== CIBAR1 – CBY1-interacting BAR domain-containing protein 1 in Homo sapiens ==

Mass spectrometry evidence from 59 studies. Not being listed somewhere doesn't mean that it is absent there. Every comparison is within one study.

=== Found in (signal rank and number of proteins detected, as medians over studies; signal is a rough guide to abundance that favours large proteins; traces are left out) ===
* colon cancer cells: #1200 of 6100 (1 study)
* sperm: #2800 of 6800 (2 studies, 2300 to 3300)
* AsPC-1 cells: #2800 of 6700 (1 study)
* Flp-In T-REx 293 cells: #4200 of 8300 (1 study)
* mesenchymal stem cells: #3900 of 6800 (1 study)
* HCT116 cells: #3900 of 6700 (13 studies, middle half 3600 to 4000)
* Mast97 cells: #4700 of 8700 (1 study)
* SW480 cells: #4300 of 6800 (2 studies, 3300 to 5300)
* MAST109 cells: #4900 of 8700 (1 study)
* HAP1 cells: #4900 of 8500 (2 studies, 4700 to 5000)
* KCNR cells: #4900 of 8700 (1 study)
* HEK293 cells: #5000 of 8900 (2 studies, 4400 to 5600)
* dermal fibroblasts: #4100 of 5900 (1 study)
* SH-SY5Y cells: #5000 of 8700 (1 study)
* RKO cells: #4700 of 7400 (1 study)
* iPSC-derived dopaminergic neurons: #5400 of 8800 (1 study)
* A375 cells: #6000 of 9000 (1 study)
* T-REx-293 cells: #6300 of 8900 (1 study)
* iPSC-derived cardiomyocytes: #7000 of 11000 (1 study)
* prostate cancer cells: #6600 of 9600 (1 study)

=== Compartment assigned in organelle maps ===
* actin cytoskeleton: HEK293 cells

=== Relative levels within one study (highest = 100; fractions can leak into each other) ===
* soft tissue cancer cell lines 100, stomach cancer cell lines 79, central nervous system cancer cell lines 76, autonomic ganglia cancer cell lines 75, down to haematopoietic and lymphoid cancer cell lines 26
* HCC1569 cells 100, BT-549 cells 88, HCC1937 cells 52, MCF7 cells 47, down to HCC1187 cells 33
* MDA-MB-157 cells 100, CAL-51 cells 80, SUM149PT cells 74, HCC1143 cells 74, down to MCF7 cells 38
* BT-549 cells 100, MDA-MB-231 cells 91, HCC1599 cells 82, HCC1937 cells 80, down to MDA-MB-453 cells 37
* HCT116 cells 100, RPE1 cells 33, HEK293T cells 19, U2OS cells 10
* AsPC-1 cells 100, HPAC cells 9, Panc 10.05 cells 5, SW1990 cells 2, down to MIA PaCa-2 cells 1

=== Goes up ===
* embryoid bodies differentiated from human H9 embryonic stem cells vs human H9 embryonic stem cells | embryoid body differentiation vs undifferentiated stem cells | 1.7× (n=3)
* human HEK293T cells | MLN4924 (2 µM, 24 h) vs DMSO | 1.8× (n=3)
* human HFFF-TERT fibroblasts | MG132 (from 2 h after infection) vs no MG132, in vaccinia virus infection at 12 h | 1.4× (n=3)
* human Ff-I01 iPSCs differentiated into hepatocyte-like cells in 2D culture | day 4 of differentiation vs day 0 iPSCs | 1.7× (n=2)
* human Ff-I01 iPSCs differentiated into hepatocyte-like cells in 2D culture | day 7 of differentiation vs day 0 iPSCs | 2.7× (n=3)
* human Ff-I01 iPSCs differentiated into hepatocyte-like cells in 2D culture | day 9 of differentiation vs day 0 iPSCs | 1.9× (n=3)
* human Ff-I01 iPSCs differentiated into hepatocyte-like cells in 2D culture | day 11 of differentiation vs day 0 iPSCs | 1.8× (n=3)
* human Ff-I01 iPSCs differentiated into hepatocyte-like cells in 2D culture | day 13 of differentiation vs day 0 iPSCs | 1.6× (n=3)
* human JMSU1 bladder cancer cells | erdafitinib-resistant vs parental | 1.6× (n=3)
* human OCI-Ly18 diffuse large B cell lymphoma cells | EZH2 inhibitor vs DMSO | 1.8× (n=4)
* human PSN1 pancreatic cancer cells | JNJ-64619178 plus indisulam (96 h) vs DMSO | 1.6× (n=8)
* human pluripotent stem cells differentiating into cerebral organoids | 4 days vs 0 min of differentiation | 1.6× (n=4)
* human pluripotent stem cells differentiating into cerebral organoids | 8 days vs 0 min of differentiation | 1.7× (n=4)

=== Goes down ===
* cultured human cells | covalent PIN1 inhibitor CL41 vs DMSO | 2× (n=2)
* cultured human cells | covalent PIN1 inhibitor CL71 vs DMSO | 1.7× (n=2)
* human HCT116 cells with auxin-inducible degron-tagged UPF1 | auxin-induced UPF1 depletion (15 h) vs DMSO | 1.6× (n=5)
* human HCT116 cells with auxin-inducible degron-tagged UPF1 | auxin-induced UPF1 depletion (18 h) vs DMSO | 1.8× (n=5)
* human HCT116 cells with auxin-inducible degron-tagged UPF1 | auxin-induced UPF1 depletion (24 h) vs DMSO | 2× (n=4)
* human HEK293 wild-type cells | hypoxia (1% O2, 1 week) vs normoxia (21% O2) | 2× (n=3)
* human HMC3 microglial cells | Torin2 (24 h) vs DMSO | 1.9× (n=3)
* human HT29 colorectal cancer cells | PHD2 and GSTP1 double knockout vs control | 3.4× (n=3)
* induced hepatocytes differentiated from human iPSCs in culture vs human induced pluripotent stem cells | induced hepatocytes vs iPSCs, both control | 1.6× (n=5)
* human MDA-MB-231 breast cancer cells | WEHI-092 (10 µM, 24 h) vs DMSO | 2.1× (n=5)
* human MDA-MB-231 breast cancer cells | WEHI-092 (6 h) vs DMSO | 1.9× (n=5)
* human MDA-MB-231 breast cancer cells | WEHI-092 (24 h) vs DMSO | 2.1× (n=5)
* human NB1 neuroblastoma cells | ALKAL2 with lorlatinib vs ALKAL2 alone, 24 h | 1.4× (n=2)
* human NCI-H1944 lung adenocarcinoma cells | IFN-γ (24 h) vs no IFN-γ, both with negative control siRNA | 1.6× (n=3)
* human NCI-H1944 lung adenocarcinoma cells | IFN-γ (48 h) vs no IFN-γ, both with negative control siRNA | 1.5× (n=3)
* human NCI-H1944 lung adenocarcinoma cells | IFN-γ (24 h) vs no IFN-γ, both with PTP4A1 siRNA | 1.5× (n=3)
* human NCI-H1944 lung adenocarcinoma cells | IFN-γ (48 h) vs no IFN-γ, both with PTP4A1 siRNA | 1.4× (n=3)
* human NCI-H660 cells | compound T (48 h) vs DMSO | 1.6× (n=3)
* human SKOV3-IP1 ovarian cancer cells | 500 nM decitabine vs untreated | quantified only in control (n=3)
* human U251 glioblastoma cells under continuous temozolomide treatment | temozolomide for 6 days vs untreated | 2.3× (n=5)

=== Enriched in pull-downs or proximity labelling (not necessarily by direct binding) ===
* streptavidin pull-downs from human Flp-In T-REx HEK293 cells expressing BirA* fusion proteins, treated with tetracycline and biotin | EPHB6-BirA*-FLAG pull-down vs YFP-BirA*-FLAG control | quantified only in EPHB6 bait (n=3)
* streptavidin pull-downs of miniTurbo proximity labelling in human Flp-In T-REx 293 cells | LYN-miniTurbo pull-down vs GFP-miniTurbo, both DMSO | 4.7× (n=3)
* streptavidin pull-downs from human HEK293 T-REx cells expressing BirA*-FLAG fusions, induced with tetracycline and treated with biotin | EPHA2-BirA*-FLAG BioID vs YFP-BirA*-FLAG control | quantified only in EPHA2 BioID (n=3)
* anti-AAK1 immunoprecipitates from human hTERT RPE1 cells | anti-AAK1 IP from wild-type vs AAK1 knockout cells | 4.3× (n=4)

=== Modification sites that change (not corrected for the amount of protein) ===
* S241 and/or S243 phosphorylation (A1XBS5): human 59M ovarian cancer cells | CT45 siRNA vs control siRNA, untreated | 1.9× higher (n=4)